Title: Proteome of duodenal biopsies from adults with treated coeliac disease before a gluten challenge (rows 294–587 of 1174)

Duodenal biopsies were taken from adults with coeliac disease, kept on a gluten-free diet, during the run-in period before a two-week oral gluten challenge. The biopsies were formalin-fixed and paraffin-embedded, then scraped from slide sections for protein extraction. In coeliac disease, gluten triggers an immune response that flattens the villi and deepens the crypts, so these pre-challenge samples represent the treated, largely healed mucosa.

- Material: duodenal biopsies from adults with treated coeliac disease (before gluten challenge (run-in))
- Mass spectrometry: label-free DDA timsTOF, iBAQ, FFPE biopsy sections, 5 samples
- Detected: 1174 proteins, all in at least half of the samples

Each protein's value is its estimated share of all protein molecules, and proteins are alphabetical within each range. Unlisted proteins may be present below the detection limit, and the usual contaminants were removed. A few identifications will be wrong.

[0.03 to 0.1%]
- ACAA1
- ACADS
- ADA
- ADH1C
- ADRM1
- AIFM1
- ANPEP
- ANXA11
- APOA1
- ATP1B1
- ATP5F1C
- B2M
- BLVRB
- BRI3BP
- CALR
- CAPZA1
- CAV1
- CHCHD3
- CHP1
- CKB
- CLCA1
- CLTC
- CNPY2
- COPZ1
- CPA3
- CPT1A
- CSE1L
- CSRP1
- DBNL
- DDOST
- DDRGK1
- DECR1
- DGAT1
- EEF1B2
- EEF1G
- EIF2S1
- EIF4A2
- EIF4H
- EMILIN1
- ETFB
- EWSR1
- EZR
- FAM3C
- FGA
- FHL1
- GNAS
- GNB1/GNB4/GNB2
- GNG2
- GSTO1
- HNRNPF
- HSD17B2
- HSP90AB1
- HYOU1
- KCTD12
- LMNB1
- LMNB2
- MANF
- ME2
- MGST3
- MPST
- MYADM
- NDUFA13
- NDUFA5
- NDUFV2
- PEPD
- PGRMC1
- PNP
- PPIB
- PRDX2
- PSMA7/PSMA8
- PSMB2
- PSME1
- RAC2/RAC3
- RACK1
- RBBP4/RBBP7
- RPL13A/RPL13AP3
- RPL17
- RPL27
- RPL3
- RPL5
- RPL7
- RPL7A
- RPN2
- RPS25
- RPS3A
- SDC1
- SDHA
- SEC61B
- SERPINB1
- SERPINH1
- SET/SETSIP
- SND1
- SRP14
- SRPRB
- SRSF3
- SSR4
- STMN1
- STOML2
- TLN1
- TMEM205
- TMT1A
- TPSAB1/TPSB2
- TST
- TWF1
- UBA1
- VAT1
- XRCC6
- YWHAG
- YWHAH

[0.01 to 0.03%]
- ACAA2
- ACADM
- ACTN1
- ACY1
- ADD1
- ADIRF
- AKR1A1
- ALDH1B1
- ALDH3A2
- ALDOC
- ARCN1
- ARPC2
- ATP5PO
- ATP6V1G1/ATP6V1G2
- BASP1
- C1QC
- CA1
- CAP1
- CAPNS1
- CAVIN2
- CCT2
- CCT4
- CD74
- CDC37
- CDH17
- CHGA
- CLDN3
- COL4A2
- COPG1
- CORO1C
- COX4I1
- CPNE3/CPNE8/CPNE5/…
- CTNNA1
- CTSD
- CTTN
- CYB5R3
- DCTN2
- DDX3X/DDX3Y
- DHX9
- DIABLO
- DLD
- DMBT1
- DPYSL2
- DYNC1I2
- ECI1
- EEF2
- EHD2
- EIF3F
- EIF3G
- EIF4B
- EIF5A/EIF5AL1
- ELAVL1
- EMC2
- EMD
- EPHX1
- ERGIC1
- ERO1A
- ERP29
- FARSA
- FH
- FKBP3
- FLNB
- FMC1/LUC7L2
- FN1
- FUCA1
- FUS
- GANAB
- GATD3
- GFPT1
- GMPPA
- GPA33
- H1-10
- HDLBP
- HLA-C
- HNRNPA0
- HNRNPR
- HSD17B10
- HSD17B11
- HSD17B4
- HSPA6/HSPA7
- HSPG2
- IGHA2
- IGHG1
- ILF2
- IMMT
- ITLN1
- KHK
- KHSRP
- LAMC1
- LAP3
- MACROH2A1
- MAOA
- MAP4
- MECP2
- MISP
- MLEC
- MPDU1
- MUC13
- MYO1A
- MYO1C
- NAP1L4
- NAPRT
- NDUFA9
- NDUFB9
- NDUFS3
- NDUFS8
- NME2/NME2P1
- NPM1
- NUCB1
- OGDH
- PA2G4
- PABPN1/BCL2L2
- PARVA
- PDCD5
- PDCD6IP
- PGD
- PIGR
- PLEC
- PRDX3
- PRKCSH
- PSMA1
- PSMA3
- PSMB1
- PSMC2
- PSMC5
- PSMD11
- PSME2
- PYM1
- RAB10
- RAB11B/RAB11A
- RAB6A
- RAP1B/RAP1A/RAP1BL
- RBMX/RBMXL1
- REG4
- RER1
- RNPEP
- RPL10A
- RPL15
- RPL23
- RPL24
- RPL9
- RPS11
- RPS12
- RPS2
- RPS21
- RPS7
- RRAS/RRAS2
- SAMHD1
- SCAMP3
- SCP2
- SDHB
- SEC23A
- SEPTIN2
- SEPTIN7
- SERBP1
- SH3BGRL3
- SLC25A13
- SLC3A2
- SNRNP70
- SORBS1
- SPTAN1
- SPTBN1
- SRSF10/SRSF12
- SSBP1
- STOM
- STX12
- SUCLG1
- TBL2
- TECR
- TGM2
- TMED10
- TMPO
- TOLLIP
- TOMM22
- TRA2B
- TUBB3
- UBE2L3
- UBE2V1/UBE2V2
- UGDH
- USO1
- VARS1
- VDAC1
- VPS35
- WDR1
- XRCC5